# Chaetomium thermophilum CTHT_0061090 (cystathionine gamma-lyase) [G0SF78]

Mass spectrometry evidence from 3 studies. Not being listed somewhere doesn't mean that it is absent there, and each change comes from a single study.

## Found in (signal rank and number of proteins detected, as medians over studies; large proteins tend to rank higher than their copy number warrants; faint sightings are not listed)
cultured cells — #520 of 5000 (1 study)
mycelium — #1400 of 3700 (1 study)

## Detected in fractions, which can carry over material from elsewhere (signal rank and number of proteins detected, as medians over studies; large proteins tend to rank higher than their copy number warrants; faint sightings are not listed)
cultured cells, high-molecular-weight SEC fractions — #800 of 3000 (1 study)